# Protein abundance in human HCT116 colorectal cancer cells treated with DMSO vehicle (1 to 262 of 3932)

HCT116 is a mismatch-repair-deficient human colorectal carcinoma cell line carrying KRAS and PIK3CA mutations. These cells received DMSO vehicle for 48 hours as the reference for berberine treatment. Whole-cell lysates were analysed by label-free LC-MS/MS.

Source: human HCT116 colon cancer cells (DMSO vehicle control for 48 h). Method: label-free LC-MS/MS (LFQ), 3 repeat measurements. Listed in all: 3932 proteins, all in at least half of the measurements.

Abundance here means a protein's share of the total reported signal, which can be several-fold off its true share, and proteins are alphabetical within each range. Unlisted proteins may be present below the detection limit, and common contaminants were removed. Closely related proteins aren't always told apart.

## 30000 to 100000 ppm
ACTG1 [P63261]

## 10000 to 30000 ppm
EEF1A1 [P68104]
ENO1 [P06733]
GAPDH [P04406]
H2BC5 [P58876]
H3-3A [P84243]
H4C1 [P62805]
HSP90AB1 [P08238]
KRT8 [P05787]
TUBA1B [P68363]

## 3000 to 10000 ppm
ACTC1/ACTG2/ACTA2 [P68032]
ACTN4 [O43707]
ALDOA [P04075]
ANXA2/ANXA2P2 [P07355]
ATP5F1B [P06576]
CFL1 [P23528]
CLTC [Q00610]
CSE1L [P55060]
EEF2 [P13639]
EZR [P15311]
FASN [P49327]
H1-4 [P10412]
H2AC20/H2AC18/H2AC14/… [Q16777]
HNRNPA1/HNRNPA1L2 [P09651]
HNRNPA2B1 [P22626]
HNRNPK [P61978]
HSP90AA1 [P07900]
HSP90B1 [P14625]
HSPA5 [P11021]
HSPA8 [P11142]
HSPD1 [P10809]
KRT18 [P05783]
KRT19 [P08727]
LDHA [P00338]
LDHB [P07195]
MYH9 [P35579]
NCL [P19338]
NME2 [P22392]
NPM1 [P06748]
P4HB [P07237]
PGK1 [P00558]
PKM [P14618]
PLEC [Q15149]
PPIA [P62937]
PRDX1 [Q06830]
PTMA [P06454]
RPS27A/UBA52/UBB/… [P62979]
TPI1 [P60174]
TUBB4B [P68371]
YWHAE [P62258]
YWHAZ [P63104]

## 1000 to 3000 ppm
AHCY [P23526]
AHNAK [Q09666]
AKAP12 [Q02952]
ANXA1 [P04083]
ANXA5 [P08758]
ATP5F1A [P25705]
CALM3/CALM2/CALM1 [P0DP25]
CALR [P27797]
CANX [P27824]
CCT2 [P78371]
CCT3 [P49368]
CCT4 [P50991]
CCT5 [P48643]
CCT6A [P40227]
CCT7 [Q99832]
CCT8 [P50990]
CKB [P12277]
CPOX [P36551]
DDX39B [Q13838]
DDX5 [P17844]
DHX9 [Q08211]
DYNC1H1 [Q14204]
EEF1G [P26641]
EIF3A [Q14152]
EIF4A1 [P60842]
EIF4A3 [P38919]
EIF5A/EIF5AL1 [P63241]
FABP5 [Q01469]
FKBP4 [Q02790]
FLNA [P21333]
FLNB [O75369]
FSCN1 [Q16658]
GANAB [Q14697]
GPI [P06744]
GSTP1 [P09211]
HMGB1/HMGB1P1 [P09429]
HNRNPA3 [P51991]
HNRNPC [P07910]
HNRNPD [Q14103]
HNRNPL [P14866]
HNRNPM [P52272]
HNRNPU [Q00839]
HSPA1B/HSPA1A [P0DMV9]
HSPA4 [P34932]
HSPA9 [P38646]
HSPB1 [P04792]
HSPE1 [P61604]
ILF3 [Q12906]
IMPDH2 [P12268]
IQGAP1 [P46940]
KPNB1 [Q14974]
LGALS1 [P09382]
LMNA [P02545]
LMNB1 [P20700]
LRPPRC [P42704]
MDH2 [P40926]
MIF [P14174]
NME1 [P15531]
NONO [Q15233]
PA2G4 [Q9UQ80]
PABPC1 [P11940]
PARP1 [P09874]
PCNA [P12004]
PDIA3 [P30101]
PDIA4 [P13667]
PFN1 [P07737]
PGAM1 [P18669]
PHB1 [P35232]
PPIB [P23284]
PRDX2 [P32119]
PRDX6 [P30041]
PRKDC [P78527]
PTBP1 [P26599]
RACK1 [P63244]
RAN [P62826]
RPL12 [P30050]
RPL13 [P26373]
RPL18 [Q07020]
RPL3 [P39023]
RPL4 [P36578]
RPL5 [P46777]
RPL6 [Q02878]
RPL7 [P18124]
RPL7A [P62424]
RPLP0/RPLP0P6 [P05388]
RPLP2 [P05387]
RPS12 [P25398]
RPS18 [P62269]
RPS19 [P39019]
RPS2 [P15880]
RPS3 [P23396]
RPS3A [P61247]
RPS4X [P62701]
RPS7 [P62081]
RPS8 [P62241]
RPS9 [P46781]
RPSA [P08865]
S100A6 [P06703]
SERBP1 [Q8NC51]
SET/SETSIP [Q01105]
SFN [P31947]
SFPQ [P23246]
SLC25A6 [P12236]
SOD1 [P00441]
STIP1 [P31948]
SYNCRIP [O60506]
TCP1 [P17987]
TKT [P29401]
TLN1 [Q9Y490]
TPT1 [P13693]
TRIM28 [Q13263]
TUBB [P07437]
TUBB6 [Q9BUF5]
TUFM [P49411]
TXN [P10599]
UBA1 [P22314]
VCL [P18206]
VCP [P55072]
XRCC5 [P13010]
XRCC6 [P12956]

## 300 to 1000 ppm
ACLY [P53396]
ARF1/ARF3 [P84077]
ARHGDIA [P52565]
ATP1A1 [P05023]
C1QBP [Q07021]
CAP1 [Q01518]
CBX3 [Q13185]
CLIC1 [O00299]
DDX11L8/DDX12P/DDX11 [A8MPP1]
DDX3X [O00571]
EEF1B2 [P24534]
EEF1D [P29692]
EIF3B [P55884]
EIF4G1 [Q04637]
EPRS1 [P07814]
GART [P22102]
GCN1 [Q92616]
GDI2 [P50395]
H2BC21/H2BC11/H2BC3/… [Q16778]
HNRNPA0 [Q13151]
HNRNPF [P52597]
HNRNPH1 [P31943]
HSPH1 [Q92598]
IPO5 [O00410]
KHSRP [Q92945]
LMNB2 [Q03252]
LRBA [P50851]
MAP4 [P27816]
MATR3 [P43243]
MCM3 [P25205]
MCM6 [Q14566]
MDH1 [P40925]
MKI67 [P46013]
MTAP [Q13126]
MTHFD1 [P11586]
NASP [P49321]
PAICS [P22234]
PARK7 [Q99497]
PCBP1 [Q15365]
PCBP2 [Q15366]
PEBP1 [P30086]
PFKP [Q01813]
PGD [P52209]
PHB2 [Q99623]
PPA1 [Q15181]
PPP2R1A [P30153]
PRKCSH [P14314]
PRPF8 [Q6P2Q9]
PSAP [P07602]
PTGES3 [Q15185]
RBBP4 [Q09028]
RBMX [P38159]
RPL10 [P27635]
RPL10A [P62906]
RPL15 [P61313]
RPL17 [P18621]
RPL18A [Q02543]
RPL23 [P62829]
RPL23A [P62750]
RPL26 [P61254]
RPL27 [P61353]
RPL27A [P46776]
RPL30 [P62888]
RPL31 [P62899]
RPL32 [P62910]
RPL34 [P49207]
RPL8 [P62917]
RPL9 [P32969]
RPN1 [P04843]
RPS11 [P62280]
RPS13 [P62277]
RPS14 [P62263]
RPS5 [P46782]
S100A4 [P26447]
SF3B1 [O75533]
SHMT2 [P34897]
SNRNP200 [O75643]
SPTAN1 [Q13813]
SRP72 [O76094]
TALDO1 [P37837]
TOP1 [P11387]
TPM4 [P67936]
TRAP1 [Q12931]
TUBB2B/TUBB2A [Q9BVA1]
VARS1 [P26640]
VDAC1 [P21796]
VDAC2 [P45880]
WDR1 [O75083]
YWHAB [P31946]
YWHAG [P61981]
YWHAQ [P27348]

Cytoplasmic actin, core histones, HSP90 and the epithelial keratins 8, 19 and 18 lead the list. Fatty acid synthase also ranks high, as is common in proliferating carcinoma cells. The three replicates are repeated measurements of a single culture.